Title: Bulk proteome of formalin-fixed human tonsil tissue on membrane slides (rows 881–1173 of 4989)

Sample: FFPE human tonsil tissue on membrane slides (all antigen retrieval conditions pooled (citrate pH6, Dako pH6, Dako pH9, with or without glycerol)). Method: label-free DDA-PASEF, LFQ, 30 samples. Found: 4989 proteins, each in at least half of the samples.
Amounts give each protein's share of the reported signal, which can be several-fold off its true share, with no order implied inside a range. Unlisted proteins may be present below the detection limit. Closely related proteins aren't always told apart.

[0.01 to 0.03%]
- AARS1
- ACTBL2
- ADAR
- ADSL
- AGFG1
- AHSG
- AIFM1
- ALDH3A1
- ALYREF
- ANXA3
- ANXA8L1/ANXA8
- AP2A1
- API5
- APMAP
- ARCN1
- ARHGAP1
- ARHGAP17
- ARHGAP45
- ASAH1
- ATAD3A
- ATP6V1E1/ATP6V1E2
- BACC1
- BAX
- CAMK2D
- CARD18
- CCAR2
- CD46
- CD79A
- CD82
- CDC37
- CDS2
- CHCHD3
- CIAPIN1
- CLIC2
- CMPK1
- CNN3
- COL18A1
- COL4A2
- COL5A2
- COMT
- COPB2
- COPE
- COX6B1
- CREB1
- CRKL
- CRYL1
- CSNK2B
- CTSB
- CTSH
- CTTN
- CYBA
- CYBB
- DDX1
- DDX19A
- DDX21
- DDX27
- DECR1
- DKC1
- DNAJA2
- DNAJB11
- DSTN
- DYNC1LI1
- DYNLL1
- EDC4
- EIF3A
- EIF3B
- EIF3E
- EIF3K
- EIF3M
- EIF4G1
- EIF5B
- EPB41
- EPRS1
- ERAP1
- EVPL
- FAM107B
- FARSA
- FBLN1
- FEN1
- FHL1
- FKBP2
- FKBP4
- FNDC3B
- FTH1
- FUCA1
- GATD3
- GC
- GFUS
- GGA3
- GGCT
- GGT5
- GLIPR2
- GNA13
- GNAS
- GRK2
- GSPT1/GSPT2
- GSR
- GSTM1
- GSTM4
- HADH
- HPRT1
- HSP90AB4P
- ICAM1
- IGKV1-5
- IGKV2D-28/IGKV2-28
- INPP5D
- IPO9
- ISG15
- ITGAL
- ITGB2
- ITIH2
- ITPA
- IVL
- KCNAB2
- KCTD12
- KLK10
- KRT2
- KRT78
- KRT85
- LAMA3
- LAMB2
- LIMA1
- LPXN
- LRPPRC
- LRRFIP1
- MAN2A2
- MAPK1IP1L
- MAPK3
- MCM3
- MCM4
- MCM5
- ME2
- MIER1
- MOB1A/MOB1B
- MPI
- MPO
- MTDH
- MYEF2
- MYH14
- MYO1G
- NANS
- NARS1
- NDRG1
- NDUFA12
- NDUFA8
- NDUFB4
- NDUFB9
- NDUFS2
- NDUFV1
- NIPSNAP1
- NIT2
- NNT
- NOP56
- NOP58
- NPEPPS
- NSF
- NSFL1C
- NT5C
- NUBP1
- NUDT5
- NUTF2
- NYAP2
- OGN
- OLA1
- OXSR1
- PABPN1/BCL2L2
- PAICS
- PARVA
- PC
- PCNT
- PDHA1
- PDLIM3
- PDXDC1
- PGLS
- PGM2
- PGRMC1
- PLD1
- PLS3
- PNN
- POTEI
- PPIF
- PPL
- PPT1
- PRKAR1A
- PSIP1
- PSMA2
- PSMA4
- PSMB9
- PSMC1
- PSMC5
- PSMD11
- PSMD4
- PSMD5
- PSMD6
- PTPN1
- PTPRCAP
- PUS1
- RARS1
- RCC1
- RCC2
- RECQL
- RFTN1
- RNPEP
- RPA2
- RPRD1B
- RPS26/RPS26P11
- RTRAF
- SAE1
- SAFB
- SASH3
- SCAMP3
- SDHA
- SDHB
- SEC11C
- SEC24C
- SEC31A
- SELENBP1
- SEPHS1
- SERPINB6
- SERPINC1
- SF1
- SF3A1
- SF3A2
- SF3A3
- SF3B6
- SH3KBP1
- SMC3
- SNAP23
- SNRPA
- SNRPB2
- SNRPF
- SNX1
- SNX2
- SORD
- SQOR
- SRI
- SRM
- SRP14
- SRPRB
- SRRM1
- SRRM2
- SRRT
- SSRP1
- STAT3
- STING1
- STK24
- STK4
- STOM
- STOML2
- STT3A
- SUN2
- SUPT16H
- SVIL
- SYNE1
- TAP1
- TARDBP
- TBCB
- TCEA1
- TES
- TGM1
- THRAP3
- THY1
- TMEM205
- TMEM43
- TMT1A
- TNPO1
- TOMM70
- TOP1
- TOR1AIP1
- TRIM25
- TRRAP
- TSN
- TUBB6
- TXNDC17
- TXNRD1
- U2AF1
- UBQLN1
- UBTF
- UBXN1
- UPF1
- UQCRB
- USP4
- VAMP3
- VAMP8
- VDAC1
- VDAC2
- VPS26A
- VPS35
- VPS4B
- WASF2
- WIPF1
- XPO1
- XRN2